## OST6 – Dolichyl-diphosphooligosaccharide--protein glycosyltransferase subunit OST6 in Saccharomyces cerevisiae

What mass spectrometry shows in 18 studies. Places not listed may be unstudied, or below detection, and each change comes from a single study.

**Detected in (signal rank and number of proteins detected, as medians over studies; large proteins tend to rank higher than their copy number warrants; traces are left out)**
* cultured cells [rank 2200 of 3900 (12 studies, middle half 2000 to 2400)]

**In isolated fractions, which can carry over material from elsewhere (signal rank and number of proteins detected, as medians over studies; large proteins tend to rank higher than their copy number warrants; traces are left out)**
* cultured cells, vacuolar membrane [rank 650 of 2600 (1 study)]
* cultured cells, ER membranes, Elo3 immunoisolation [rank 610 of 2100 (1 study)]
* cultured cells, 6,000 g pellet [rank 1100 of 4000 (1 study)]

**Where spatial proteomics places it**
* endoplasmic reticulum [yeast cells]

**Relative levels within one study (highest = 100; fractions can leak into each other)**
* fractions of cultured cells: ER membranes, Rtn1 immunoisolation 100, carbonate-washed membranes 18, crude membranes 12, whole 5
* fractions of cultured cells: 6,000 g pellet 100, 3,000 g pellet 84, 1,000 g pellet 75, 12,000 g pellet 48, down to 24,000 g pellet 16

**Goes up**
* Saccharomyces cerevisiae cultures (total lysate) | 42 °C for 30 min vs 25 °C | quantified only in 42 °C (n=3)
* Saccharomyces cerevisiae chemostat cultures at dilution rate 0.2 per hour | nitrogen limitation (C/N 30) vs carbon limitation | 1.4× (n=2)

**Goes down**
* wild-type Saccharomyces cerevisiae cells grown in SCD medium | tunicamycin (4 h) vs untreated | 1.8× (n=4)
* chromatin fraction of alpha-factor G1-arrested Saccharomyces cerevisiae cells | Zeocin vs untreated, in wild-type cells | 1.6× (n=3)
* clarified lysate of Saccharomyces cerevisiae BY4742 cells from log-phase culture | desiccated and rehydrated soluble fraction vs total lysate | quantified only in total lysate (n=3)

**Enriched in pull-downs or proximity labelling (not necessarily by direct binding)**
* anti-ALFA pull-downs from Saccharomyces cerevisiae cells | ALFA-tagged Lcb1 pull-down vs untagged control pull-down | 4× (n=3)

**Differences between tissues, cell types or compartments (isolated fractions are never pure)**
* Saccharomyces cerevisiae cells expressing Elo3 bait grown in SCD complete medium | Elo3-isolated ER membranes vs whole cell lysate | 18× higher (n=3)
* Saccharomyces cerevisiae cells expressing Rtn1 bait grown in SCD complete medium | Rtn1-isolated ER membranes vs whole cell lysate | 13× higher (n=3)